MKK1 (MAP kinase kinase MKK1/SSP32) in Saccharomyces cerevisiae

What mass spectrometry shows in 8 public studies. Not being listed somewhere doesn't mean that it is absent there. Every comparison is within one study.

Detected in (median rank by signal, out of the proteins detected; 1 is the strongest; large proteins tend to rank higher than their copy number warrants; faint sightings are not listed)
  cultured cells [#2600 of 4300 (4 studies, 600 to 3000)]

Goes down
  Saccharomyces cerevisiae BY4741 cells; 2 h glycerol at 37°C vs glucose, wild type: 2.9-fold (n=4)
  clarified lysate of Saccharomyces cerevisiae BY4742 cells from log-phase culture; desiccated and rehydrated soluble fraction vs total lysate: 1.8-fold (n=3)

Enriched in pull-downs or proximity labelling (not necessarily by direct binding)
  anti-GFP pull-downs from Saccharomyces cerevisiae cells expressing GFP, induced with galactose for 5 h; GFP-Mrp17 pull-down vs GFP alone: quantified only in GFP-Mrp17 (n=4)

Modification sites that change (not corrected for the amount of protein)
  S17 phosphorylation (P32490): Saccharomyces cerevisiae wild-type cells grown in synthetic dextrose complete medium; nitrogen starvation vs exponential growth, wild type: 1.7-fold lower (n=6)
  S194 phosphorylation (P32490): Saccharomyces cerevisiae wild-type cells grown in synthetic dextrose complete medium; nitrogen starvation vs exponential growth, wild type: 2-fold lower (n=6)
  S73 phosphorylation (P32490): Saccharomyces cerevisiae wild-type cells grown in synthetic dextrose complete medium; nitrogen starvation vs exponential growth, wild type: 4.4-fold lower (n=6)
  T76 phosphorylation (P32490): Saccharomyces cerevisiae wild-type cells grown in synthetic dextrose complete medium; nitrogen starvation vs exponential growth, wild type: 2.8-fold lower (n=6)